NOC3L Nucleolar complex protein 3 homolog in Chlorocebus sabaeus

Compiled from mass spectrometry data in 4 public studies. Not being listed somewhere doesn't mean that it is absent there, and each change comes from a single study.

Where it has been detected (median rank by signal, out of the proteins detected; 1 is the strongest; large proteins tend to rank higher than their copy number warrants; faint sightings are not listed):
- Vero E6 cells: rank 1600 of 5100 (2 studies, 1500 to 1800)
- Vero E6 cells (Chlorocebus sabaeus with Severe acute respiratory syndrome coronavirus 2): rank 1700 of 4400 (3 studies, 620 to 3000)
- COS-7 cells: rank 2500 of 7900 (1 study)